Protein content of mock-treated wild-type Caenorhabditis elegans L1 larvae (rows 1–210 of 5054)

Wild-type N2 worms were bleach-synchronized, allowed to feed as L1 larvae for three hours, mock-irradiated and harvested six hours later. Whole animals were digested and measured by label-free data-independent acquisition mass spectrometry.

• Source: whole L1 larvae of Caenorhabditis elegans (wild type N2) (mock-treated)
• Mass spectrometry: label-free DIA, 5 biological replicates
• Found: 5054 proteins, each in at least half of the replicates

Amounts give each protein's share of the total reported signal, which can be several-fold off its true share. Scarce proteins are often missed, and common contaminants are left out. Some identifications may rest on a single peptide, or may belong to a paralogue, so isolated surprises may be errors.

| rank | gene | name | share (%) |
| --- | --- | --- | --- |
| 1 | act-5 | Actin | 4.6 |
| 2 | his-3 | Histone H2A | 4.3 |
| 3 | ant-1.1 | Adenine Nucleotide Translocator | 1.6 |
| 4 | rps-18 | Ribosomal Protein, Small subunit | 1.4 |
| 5 | lec-1 | Galectin | 1.1 |
| 6 | ftt-2 | 14-3-3 zeta | 1.1 |
| 7 | CELE_F44E5.4 | Heat shock protein 70 | 1.1 |
| 8 | rps-20 | Ribosomal Protein, Small subunit | 1 |
| 9 | ndk-1 | Nucleoside diphosphate kinase | 0.92 |
| 10 | ben-1 | Tubulin beta chain | 0.85 |
| 11 | rpl-34 | Ribosomal Protein, Large subunit | 0.72 |
| 12 | rps-10 | Ribosomal Protein, Small subunit | 0.7 |
| 13 | lev-11 | Tropomyosin isoforms a/b/d/f | 0.7 |
| 14 | CELE_Y22D7AL.10 | 10 kDa heat shock protein, mitochondrial | 0.65 |
| 15 | prdx-2 | Peroxiredoxin prdx-2 | 0.63 |
| 16 | tba-2 | Tubulin alpha-2 chain | 0.61 |
| 17 | hsp-4/hsp-3 | Endoplasmic reticulum chaperone BiP homolog | 0.59 |
| 18 | rps-22 | Ribosomal Protein, Small subunit | 0.59 |
| 19 | CELE_Y37E3.8 | Large ribosomal subunit protein uL15 | 0.56 |
| 20 | rps-24 | Ribosomal Protein, Small subunit | 0.54 |
| 21 | par-5 | 14-3-3-like protein 1 | 0.51 |
| 22 | atp-4 | ATP synthase subunit | 0.5 |
| 23 | nap-1 | Nucleosome Assembly Protein | 0.49 |
| 24 | hsp-60 | Chaperonin homolog Hsp-60, mitochondrial | 0.49 |
| 25 | pat-10 | Paralysed Arrest at Two-fold | 0.46 |
| 26 | mlc-3 | Myosin, essential light chain | 0.46 |
| 27 | gdh-1 | Glutamate dehydrogenase | 0.45 |
| 28 | pud-2.1 | Protein Up-regulated in Daf-2(Gf) | 0.44 |
| 29 | lec-6 | Galectin | 0.44 |
| 30 | CELE_Y69A2AR.18 | F-ATPase gamma subunit | 0.43 |
| 31 | F01G4.6 | Phosphate carrier protein, mitochondrial | 0.43 |
| 32 | his-11/his-41/his-48/… | Histone H2B 1 | 0.42 |
| 33 | rpl-30 | Ribosomal Protein, Large subunit | 0.42 |
| 34 | rps-8 | Ribosomal Protein, Small subunit | 0.4 |
| 35 | CELE_R07H5.8 | Adenosine kinase | 0.38 |
| 36 | tnt-2 | TropoNin T | 0.38 |
| 37 | vha-8 | V-type proton ATPase subunit E | 0.38 |
| 38 | atp-5 | ATP synthase subunit | 0.37 |
| 39 | glrx-21 | Glutaredoxin domain-containing protein | 0.37 |
| 40 | tba-4 | Tubulin alpha chain | 0.35 |
| 41 | rpl-10a | Large ribosomal subunit protein uL1 | 0.35 |
| 42 | ifb-2 | Intermediate filament protein ifb-2 | 0.34 |
| 43 | rpl-14 | Ribosomal Protein, Large subunit | 0.34 |
| 44 | eat-6 | Sodium/potassium-transporting ATPase subunit alpha | 0.34 |
| 45 | tba-7 | Tubulin alpha chain | 0.34 |
| 46 | lec-3 | 32 kDa beta-galactoside-binding lectin lec-3 | 0.33 |
| 47 | rps-30 | 40S ribosomal protein S30 | 0.33 |
| 48 | lec-2 | 32 kDa GBP | 0.32 |
| 49 | CELE_F57B9.3 | RNA helicase | 0.31 |
| 50 | atp-3 | ATP synthase subunit | 0.3 |
| 51 | act-1/act-3/act-2/… | Actin-1 | 0.3 |
| 52 | pdi-3 | Protein disulfide-isomerase | 0.29 |
| 53 | attf-2 | AT hook Transcription Factor family | 0.29 |
| 54 | hsp-3 | Heat shock 70 kDa protein C | 0.29 |
| 55 | myo-5 | MYOsin heavy chain structural genes | 0.29 |
| 56 | trap-4 | TRanslocon-Associated Protein | 0.29 |
| 57 | rpl-32 | Ribosomal Protein, Large subunit | 0.28 |
| 58 | atp-1 | ATP synthase subunit alpha, mitochondrial | 0.28 |
| 59 | CELE_W08E12.7 | Peptidase M24 domain-containing protein | 0.27 |
| 60 | cpn-3 | Calponin-homology (CH) domain-containing protein | 0.27 |
| 61 | ucr-1 | Cytochrome b-c1 complex subunit 1, mitochondrial | 0.27 |
| 62 | C06A8.3 | SXP/RAL-2 family protein Ani s 5-like cation-binding domain-containing protein | 0.27 |
| 63 | pab-1 | Polyadenylate-binding protein | 0.26 |
| 64 | rla-2 | Ribosomal protein, Large subunit, Acidic (P1) | 0.26 |
| 65 | rps-6 | Small ribosomal subunit protein eS6 | 0.26 |
| 66 | lbp-9 | Lipid Binding Protein | 0.25 |
| 67 | idh-1 | Isocitrate dehydrogenase | 0.25 |
| 68 | spp-14 | SaPosin-like Protein family | 0.24 |
| 69 | clik-1 | CaLponIn-liKe proteins | 0.24 |
| 70 | CELE_F10C1.8 | LTD domain-containing protein | 0.23 |
| 71 | tkt-1 | TransKeTolase homolog | 0.23 |
| 72 | vig-1 | VIG (Drosophila Vasa Intronic Gene) ortholog | 0.22 |
| 73 | gfi-1 | GEI-4 (Four) Interacting protein | 0.21 |
| 74 | ifc-2 | Intermediate filament protein ifc-2 | 0.21 |
| 75 | CELE_ZC247.1 | 63 kDa sperm flagellar membrane protein | 0.2 |
| 76 | nsf-1 | Vesicle-fusing ATPase | 0.2 |
| 77 | rps-11 | Ribosomal Protein, Small subunit | 0.2 |
| 78 | alh-1 | ALdehyde deHydrogenase | 0.19 |
| 79 | aqp-2 | AQuaPorin or aquaglyceroporin related | 0.19 |
| 80 | rpl-3 | Large ribosomal subunit protein uL3 | 0.19 |
| 81 | dct-16 | DAF-16/FOXO Controlled, germline Tumor affecting | 0.19 |
| 82 | CELE_R04F11.2 | ATP synthase F(0) complex subunit e, mitochondrial | 0.18 |
| 83 | vgln-1 | ViGiLN homolog | 0.18 |
| 84 | inf-1 | Eukaryotic initiation factor 4A | 0.18 |
| 85 | CELE_Y44A6D.2 | Antitoxin | 0.18 |
| 86 | CELE_F29B9.11 | Cytochrome c oxidase polypeptide VIIc | 0.18 |
| 87 | pes-9 | Patterned Expression Site | 0.18 |
| 88 | acer-1 | ACEtyl-CoA Regulator | 0.18 |
| 89 | pck-1 | Phosphoenolypyruvate CarboxyKinase | 0.17 |
| 90 | tsn-1 | Tudor Staphylococcal Nuclease homolog | 0.17 |
| 91 | gst-5 | Probable glutathione S-transferase 5 | 0.17 |
| 92 | cmd-1 | Calmodulin | 0.16 |
| 93 | arf-3 | ADP-Ribosylation Factor related | 0.16 |
| 94 | iff-1 | Eukaryotic translation initiation factor 5A-1 | 0.16 |
| 95 | asb-2 | ATP synthase F(0) complex subunit B2, mitochondrial | 0.16 |
| 96 | fkb-2 | Peptidylprolyl isomerase | 0.16 |
| 97 | ril-1 | RNAi-Induced Longevity | 0.16 |
| 98 | hmg-1.1 | HMG box domain-containing protein | 0.16 |
| 99 | spp-5 | SaPosin-like Protein family | 0.16 |
| 100 | hrp-2 | HnRNP A1 homolog | 0.15 |
| 101 | spp-10 | SaPosin-like Protein family | 0.15 |
| 102 | vab-10 | Calponin-homology (CH) domain-containing protein | 0.15 |
| 103 | anc-1 | Nuclear anchorage protein 1 | 0.15 |
| 104 | sca-1 | Calcium-transporting ATPase | 0.15 |
| 105 | tufm-1 | Elongation factor Tu homologue | 0.15 |
| 106 | C07D8.6 | NADP-dependent oxidoreductase domain-containing protein | 0.15 |
| 107 | acaa-2 | ACetyl-CoA Acyltransferase 2 homolog | 0.14 |
| 108 | sec-61 | Yeast SEC homolog | 0.14 |
| 109 | alh-8 | Probable methylmalonate-semialdehyde/malonate-semialdehyde dehydrogenase [acylating], mitochondrial | 0.14 |
| 110 | isp-1 | Cytochrome b-c1 complex subunit Rieske, mitochondrial | 0.14 |
| 111 | erm-1 | Moesin/ezrin/radixin homolog 1 | 0.14 |
| 112 | C15H9.9 | Protein sleepless | 0.14 |
| 113 | gtbp-1 | Ras GTPase-activating protein-binding protein gtbp-1 | 0.14 |
| 114 | hpo-18 | ATP synthase subunit epsilon, mitochondrial | 0.14 |
| 115 | mdh-1 | Malate dehydrogenase, cytoplasmic | 0.14 |
| 116 | got-2.2 | Aspartate aminotransferase | 0.14 |
| 117 | fipr-21 | FIP (Fungus-Induced Protein) Related | 0.14 |
| 118 | gdi-1 | Rab GDP dissociation inhibitor | 0.13 |
| 119 | imb-3 | IMportin Beta family | 0.13 |
| 120 | CELE_W09C5.8 | Cytochrome c oxidase subunit 4 | 0.13 |
| 121 | lec-5 | Galectin | 0.13 |
| 122 | trap-1 | TRanslocon-Associated Protein | 0.13 |
| 123 | pck-2 | Phosphoenolypyruvate CarboxyKinase | 0.13 |
| 124 | rab-1 | RAB family | 0.13 |
| 125 | hmg-11 | HMG | 0.13 |
| 126 | CELE_E02D9.1 | K Homology domain-containing protein | 0.13 |
| 127 | sod-1 | Superoxide dismutase [Cu-Zn] | 0.12 |
| 128 | CELE_T22F3.3 | Alpha-1,4 glucan phosphorylase | 0.12 |
| 129 | pab-2 | Polyadenylate-binding protein | 0.12 |
| 130 | acdh-1 | Acyl CoA DeHydrogenase | 0.12 |
| 131 | kars-1 | Lysine--tRNA ligase | 0.12 |
| 132 | gpb-1 | Guanine nucleotide-binding protein subunit beta-1 | 0.12 |
| 133 | ifa-1 | Intermediate filament protein ifa-1 | 0.12 |
| 134 | gsa-1 | G protein, Subunit Alpha | 0.11 |
| 135 | mct-6 | MonoCarboxylate Transporter family | 0.11 |
| 136 | hacd-1 | Hydroxy-Acyl-CoA Dehydrogenase | 0.11 |
| 137 | dct-18 | DAF-16/FOXO Controlled, germline Tumor affecting | 0.11 |
| 138 | ldh-1 | L-lactate dehydrogenase | 0.11 |
| 139 | gln-3 | Glutamine synthetase | 0.11 |
| 140 | sqd-1 | Homologous to Drosophila SQD (Squid) protein | 0.11 |
| 141 | CELE_R151.2 | ribose-phosphate diphosphokinase | 0.11 |
| 142 | pmt-2 | Phosphoethanolamine N-methyltransferase 2 | 0.11 |
| 143 | CELE_Y51F10.4 | Amino acid transporter transmembrane domain-containing protein | 0.11 |
| 144 | tars-1 | Threonine--tRNA ligase, cytoplasmic | 0.1 |
| 145 | CELE_T27E9.2 | Cytochrome b-c1 complex subunit 6 | 0.1 |
| 146 | C44E4.4 | Lupus La protein | 0.1 |
| 147 | CELE_F45H10.2 | Cytochrome b-c1 complex subunit 8 | 0.1 |
| 148 | tbb-1 | Tubulin beta chain | 0.1 |
| 149 | hip-1 | Hsp-70 Interacting Protein homolog | 0.1 |
| 150 | cct-7 | Chaperonin Containing TCP-1 | 0.1 |
| 151 | CELE_Y71F9AL.9 | CUE domain-containing protein | 0.1 |
| 152 | vha-16 | Vacuolar H ATPase | 0.1 |
| 153 | C32F10.8 | alanine transaminase | 0.1 |
| 154 | nova-1 | NOVA kh (KH) homology domain homolog | 0.1 |
| 155 | clec-63 | C-type LECtin | 0.099 |
| 156 | gpi-1 | Glucose-6-phosphate isomerase | 0.099 |
| 157 | spe-5 | V-type proton ATPase subunit B 2 | 0.099 |
| 158 | abcf-2 | ABC transporter, class F | 0.098 |
| 159 | pud-1.2 | Protein Up-regulated in Daf-2(Gf) | 0.096 |
| 160 | cey-1 | C. Elegans Y-box | 0.095 |
| 161 | C49F8.3 | Domain of unknown function DB domain-containing protein | 0.095 |
| 162 | rpl-11.1 | Large ribosomal subunit protein uL5A | 0.095 |
| 163 | C35B1.5 | Thioredoxin domain-containing protein | 0.094 |
| 164 | cey-4 | C. Elegans Y-box | 0.094 |
| 165 | CELE_F23C8.5 | Electron transfer flavoprotein subunit beta | 0.094 |
| 166 | CELE_T03F1.11 | EF-hand domain-containing protein | 0.094 |
| 167 | CELE_F59C6.5 | NADH dehydrogenase [ubiquinone] 1 beta subcomplex subunit 10 | 0.093 |
| 168 | CELE_Y71H2AM.5 | Cytochrome oxidase c subunit VIb | 0.093 |
| 169 | plp-1 | Transcriptional activator plp-1 | 0.093 |
| 170 | ddx-17 | DEAD boX helicase homolog | 0.092 |
| 171 | his-2 | Histone H3 | 0.092 |
| 172 | dhs-28 | DeHydrogenases, Short chain | 0.092 |
| 173 | ccg-1 | Conserved Cysteine/Glycine domain protein | 0.091 |
| 174 | fkb-1 | Peptidylprolyl isomerase | 0.091 |
| 175 | cytb-5.2 | YTochrome B | 0.091 |
| 176 | fkb-6 | Peptidylprolyl isomerase | 0.091 |
| 177 | gpdh-2 | Probable glycerol-3-phosphate dehydrogenase 2 | 0.089 |
| 178 | CELE_F44E5.1 | ATP synthase subunit e, mitochondrial | 0.088 |
| 179 | asb-1 | ATP synthase F(0) complex subunit B1, mitochondrial | 0.088 |
| 180 | let-767 | Very-long-chain 3-oxooacyl-coA reductase let-767 | 0.088 |
| 181 | pbs-2 | Proteasome subunit beta type | 0.087 |
| 182 | CELE_K08E3.5 | UTP--glucose-1-phosphate uridylyltransferase | 0.087 |
| 183 | ogdh-1 | 2-oxoglutarate dehydrogenase, mitochondrial | 0.087 |
| 184 | gpx-2 | Glutathione peroxidase 2 | 0.087 |
| 185 | pyk-1 | Pyruvate kinase | 0.087 |
| 186 | rps-29 | Ribosomal Protein, Small subunit | 0.087 |
| 187 | gst-10 | Glutathione S-transferase P 10 | 0.087 |
| 188 | CELE_R09B3.3 | RRM domain-containing protein | 0.087 |
| 189 | npa-1 | Nematode Polyprotein Allergen related | 0.086 |
| 190 | pbs-7 | Proteasome subunit beta | 0.086 |
| 191 | eif-3.j | Eukaryotic Initiation Factor | 0.085 |
| 192 | sgt-1 | Small Glutamine-rich Tetratrico repeat protein | 0.085 |
| 193 | CELE_Y37E3.17 | Dimethylglycine dehydrogenase, mitochondrial | 0.085 |
| 194 | CELE_Y53G8AR.6 | SAP domain-containing protein | 0.085 |
| 195 | pccb-1 | Propionyl Coenzyme A Carboxylase Beta subunit | 0.085 |
| 196 | sacy-1 | Vasa-and Belle-like Helicase | 0.083 |
| 197 | nduf-2.2 | NADH Ubiquinone oxidoreductase Fe-S protein | 0.082 |
| 198 | spc-1 | SPeCtrin | 0.082 |
| 199 | CELE_T24B8.3 | Prothymosin alpha | 0.081 |
| 200 | gpc-2 | G Protein, Gamma subunit | 0.08 |
| 201 | kdp-1 | KASH (Klarsicht/ANC-1/Syne Homology) Domain Protein | 0.08 |
| 202 | gars-1 | Glycine--tRNA ligase | 0.08 |
| 203 | CELE_Y43F4B.5 | Phosphoglucomutase-2 | 0.08 |
| 204 | cct-8 | T-complex protein 1 subunit theta | 0.079 |
| 205 | CELE_T07C4.3 | ANK_REP_REGION domain-containing protein | 0.078 |
| 206 | CELE_Y39G8B.1 | NADP-dependent oxidoreductase domain-containing protein | 0.078 |
| 207 | nlp-24 | Neuropeptide-Like Protein | 0.078 |
| 208 | CELE_F52A8.1 | Uncharacterized protein | 0.077 |
| 209 | nep-17 | NEPrilysin metallopeptidase family | 0.077 |
| 210 | eps-8 | EPS (Human endocytosis) related | 0.077 |

Cytoskeletal actin (act-5) and histone H2A head the ranking, with ribosomal proteins, 14-3-3 isoforms and nucleoside diphosphate kinase close behind. Chaperones are well represented across several compartments, with cytosolic HSP70, ER BiP (hsp-4/hsp-3) and mitochondrial hsp-60 all near the top.